Title: CELE_F22B5.4 Cytochrome c oxidase subunit 4 in Caenorhabditis elegans [P90860]

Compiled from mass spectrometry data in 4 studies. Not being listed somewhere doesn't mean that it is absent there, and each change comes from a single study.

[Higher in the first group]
young adult Caenorhabditis elegans worms; vhl-1(ok161) mutant vs wild type: quantified only in vhl-1 mutant (n=3)

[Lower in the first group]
whole L1 larvae of Caenorhabditis elegans (wild type N2); UV-B (60 mJ/cm2, 6 h) vs mock treatment: 1.6x (n=5)
whole L1 larvae of Caenorhabditis elegans lin-52(n771) mutants; UV-B (60 mJ/cm2, 6 h) vs mock treatment: 1.7x (n=5)
soluble fraction of lysate from non-synchronized hsp-17 deletion Caenorhabditis elegans heated at 37 °C; added Sip1 vs no added chaperone: 1.7x (n=4)
whole 4-day-old adult Caenorhabditis elegans EG1285 unc-47p::GFP GABAergic reporter worms; 200 µg/mL silica nanoparticles vs water mock control: 1.7x (n=6)